**MCRS1 (Microspherule protein 1), Gallus gallus**

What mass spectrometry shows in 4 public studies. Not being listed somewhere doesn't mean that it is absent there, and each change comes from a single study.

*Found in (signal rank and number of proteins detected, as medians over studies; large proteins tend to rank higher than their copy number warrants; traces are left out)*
* midbrain — #3800 of 5800 (1 study)
* DT40 cells — #4100 of 6100 (1 study)

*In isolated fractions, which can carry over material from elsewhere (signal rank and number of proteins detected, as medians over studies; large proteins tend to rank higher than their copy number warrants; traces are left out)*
* DT40 cells, chromatin — #600 of 4200 (1 study)

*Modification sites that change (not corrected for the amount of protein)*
* S333 phosphorylation (A0A1L1RIR0): chicken embryos (blastoderm); 4 h incubation at 37.8 °C vs diapause: 2× higher (n=3)